NEDD8-MDP1 (Magnesium-dependent phosphatase 1), Homo sapiens [E9PL57]

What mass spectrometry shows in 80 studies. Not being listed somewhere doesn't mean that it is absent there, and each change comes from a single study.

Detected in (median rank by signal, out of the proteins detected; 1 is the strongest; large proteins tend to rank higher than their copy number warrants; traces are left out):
* prefrontal cortex | no. 630 of 8500 (1 study)
* MD55A3 cells | no. 740 of 7700 (1 study)
* neutrophils | no. 480 of 2700 (2 studies, 140 to 810)
* Kasumi-1 cells | no. 600 of 4200 (1 study)
* HGEK-16 gingival keratinocytes (Homo sapiens with Aggregatibacter aphrophilus) | no. 690 of 3300 (1 study)
* HGEK-16 gingival keratinocytes (Homo sapiens with Aggregatibacter aphrophilus with Aggregatibacter actinomycetemcomitans) | no. 700 of 3300 (1 study)
* HGEK-16 gingival keratinocytes (Homo sapiens with Aggregatibacter actinomycetemcomitans) | no. 720 of 3300 (1 study)
* MAST109 cells | no. 1200 of 8700 (1 study)
* Mast97 cells | no. 1200 of 8700 (1 study)
* KCNR cells | no. 1200 of 8700 (1 study)
* OCI-Ly1 cells | no. 1200 of 7900 (1 study)
* coronary artery smooth muscle cells | no. 850 of 3700 (2 studies, 790 to 910)
* HGEK-16 gingival keratinocytes | no. 820 of 3100 (1 study)
* left atrium | no. 1100 of 5300 (1 study)
* uterine fluid | no. 750 of 2400 (1 study)
* kidney tubular epithelial cells | no. 1500 of 9200 (1 study)
* U-87 MG cells | no. 1300 of 7400 (1 study)
* right atrium | no. 1200 of 5300 (1 study)
* hESC-derived organoids | no. 1400 of 7200 (1 study)
* MOLT-4 cells | no. 1400 of 6100 (1 study)
* IMR-90 cells | no. 1800 of 8500 (1 study)
* bone marrow mesenchymal stromal cells | no. 1500 of 5800 (1 study)
* T2 cells | no. 1400 of 4700 (1 study)
* PNT1A cells | no. 1500 of 5300 (1 study)
* peripheral blood mononuclear cells | no. 1600 of 6100 (2 studies, 1500 to 1800)
* left ventricle | no. 1400 of 4400 (2 studies, 1100 to 1700)
* synovial fibroblasts | no. 1600 of 6000 (1 study)
* pancreatic islets | no. 1400 of 4700 (1 study)
* gingival fibroblasts (Homo sapiens with Human alphaherpesvirus 1) | no. 1500 of 5200 (1 study)
* JeKo-1 cells | no. 1600 of 5500 (1 study)
* LM2 cells | no. 1900 of 7400 (1 study)
* breast | no. 1900 of 7300 (1 study)
* BT-20 cells | no. 2000 of 8100 (1 study)
* ACH-3P cells | no. 1200 of 2600 (1 study)
* HaCaT cells | no. 2100 of 8400 (1 study)
* GAMG cells | no. 2000 of 7400 (1 study)
* iPSC-derived cardiomyocytes | no. 1900 of 6500 (3 studies, 1800 to 2200)
* NALM-6 cells | no. 2100 of 8100 (1 study)
* sperm | no. 1200 of 2300 (2 studies, 1100 to 1200)
* cultured adipocytes | no. 1800 of 6000 (1 study)
* ARPE-19 cells | no. 2200 of 8300 (1 study)
* RC-K8 cells | no. 2100 of 7800 (1 study)
* cultured cancer cells | no. 2200 of 8300 (1 study)
* pancreatic tumor | no. 2200 of 7600 (1 study)
* heart left ventricle | no. 1900 of 5500 (1 study)
* Ewing sarcoma cells | no. 2200 of 7300 (1 study)
* N/TERT keratinocytes | no. 1800 of 4700 (1 study)
* LNCaP-abl cells | no. 1200 of 1900 (1 study)
* Hs 578T cells | no. 2100 of 5600 (2 studies, 1800 to 2300)
* urothelial cells (Homo sapiens with BK polyomavirus) | no. 2400 of 7500 (1 study)
* urothelial cells | no. 2400 of 7500 (1 study)
* premotor cortex | no. 1700 of 3700 (1 study)
* A549-hACE2 cells | no. 2300 of 6700 (1 study)
* A549-hACE2 cells (Homo sapiens with Severe acute respiratory syndrome coronavirus 2) | no. 2300 of 6700 (1 study)
* renal proximal tubular epithelial cells | no. 2500 of 7500 (1 study)
* PSN1 cells | no. 2800 of 8900 (1 study)
* embryoid bodies | no. 2900 of 9500 (1 study)
* renal proximal tubular epithelial cells (Homo sapiens with BK polyomavirus) | no. 2600 of 7500 (1 study)
* K029A cells | no. 2500 of 6600 (1 study)
* SK-N-BE(2) cells | no. 2700 of 6800 (2 studies, 2600 to 2700)
* intestinal epithelial cell monolayers | no. 2500 of 5500 (1 study)
* enteroids | no. 2700 of 6300 (1 study)
* bronchoalveolar lavage fluid | no. 2400 of 4600 (1 study)
* iPSC-derived retinal pigment epithelium | no. 3100 of 7600 (1 study)
* OKF6/TERT1 cells | no. 2300 of 4100 (1 study)
* NCI-H1568 cells | no. 3100 of 7200 (1 study)
* MV4-11 cells | no. 3200 of 7400 (1 study)
* BT-549 cells | no. 2600 of 4800 (1 study)
* SEM cells | no. 3500 of 8100 (1 study)
* monocyte-derived mature dendritic cells (Homo sapiens with Human alphaherpesvirus 1) | no. 2500 of 3900 (1 study)
* craniopharyngioma | no. 2900 of 5300 (1 study)
* A549 cells (Homo sapiens with Influenza B virus) | no. 3000 of 5300 (1 study)
* giant cell tumor of bone cells | no. 3500 of 7000 (1 study)
* U251 cells | no. 3100 of 5400 (1 study)
* bone marrow mesenchymal stem cells | no. 3600 of 7100 (1 study)
* proximal tubular epithelial cells | no. 3400 of 6400 (1 study)
* osteosarcoma cells | no. 3900 of 7100 (1 study)
* THP-1 cells | no. 3200 of 4800 (1 study)
* T47D cells | no. 3200 of 4800 (1 study)
* OE33 cells | no. 3600 of 5500 (1 study)
* osteoblasts | no. 4300 of 7100 (1 study)
* SW1463 cells | no. 5500 of 8600 (1 study)

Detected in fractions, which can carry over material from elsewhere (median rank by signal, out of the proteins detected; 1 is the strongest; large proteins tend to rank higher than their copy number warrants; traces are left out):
* Man-13 embryonic stem cells, culture medium | no. 160 of 2300 (1 study)

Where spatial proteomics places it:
* cytosol | CFBE41o- cells

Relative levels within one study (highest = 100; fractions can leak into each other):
* haematopoietic and lymphoid cancer cell lines 100, autonomic ganglia cancer cell lines 89, pleura cancer cell lines 54, breast cancer cell lines 52, down to central nervous system cancer cell lines 32
* HCC1937 cells 100, SUM185PE cells 69, BT-549 cells 61, MDA-MB-231 cells 48, down to HCC2157 cells 33

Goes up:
* day 10 of neuronal differentiation vs undifferentiated iPSCs — human KOLF2.1J iPSCs differentiated into neurons in culture — 1.7× (n=5)
* day 14 of neuronal differentiation vs undifferentiated iPSCs — human KOLF2.1J iPSCs differentiated into neurons in culture — 1.6× (n=5)
* chronic BRAF-inhibitor resistant vs parental, both DMSO-treated — human K029A melanoma cells — 1.3× (n=3)
* aortic valve stenosis vs mitral valve regurgitation — left ventricular myocardial tissue of human adults — 1.6× (n=17)
* formalin-fixed paraffin-embedded vs fresh frozen preservation — WHO grade I meningioma tumour tissue from patients — 2.8× (n=8)
* FT671 vs DMSO, undifferentiated — human SH-SY5Y neuroblastoma cells — 1.8× (n=3)
* retinoic acid then retinoic acid plus TPA in 3% FBS for 6 days vs undifferentiated — human SH-SY5Y neuroblastoma cells — 1.7× (n=3)

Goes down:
* FAM134A/B/C, TEX264 and CCPG1 quintuple knockout vs wild type — day-12 induced neurons derived from human H9 embryonic stem cells — 1.3× (n=3)
* ATG12 knockout vs wild type — day-12 induced neurons derived from human H9 embryonic stem cells — 1.8× (n=3)
* day 7 of differentiation vs day 0 iPSCs — human Ff-I01 iPSCs differentiated into hepatocyte-like cells in 2D culture — 1.6× (n=3)
* day 9 of differentiation vs day 0 iPSCs — human Ff-I01 iPSCs differentiated into hepatocyte-like cells in 2D culture — 1.6× (n=3)
* day 11 of differentiation vs day 0 iPSCs — human Ff-I01 iPSCs differentiated into hepatocyte-like cells in 2D culture — 1.8× (n=3)
* day 13 of differentiation vs day 0 iPSCs — human Ff-I01 iPSCs differentiated into hepatocyte-like cells in 2D culture — 1.8× (n=3); this study has 2 more such comparisons

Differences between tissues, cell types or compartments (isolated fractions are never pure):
* nucleus vs cytosol, resting cells — Homo sapiens CD4+ T cells — 5.8× lower (n=3)
* membrane/organelle fraction vs cytosol, resting cells — Homo sapiens CD4+ T cells — 3.4× lower (n=3)

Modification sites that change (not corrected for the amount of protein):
* K48 acetylation (S4R3E9): KANSL2 knockout vs wild type — human JJN3 multiple myeloma cells — 1.3× higher (n=4)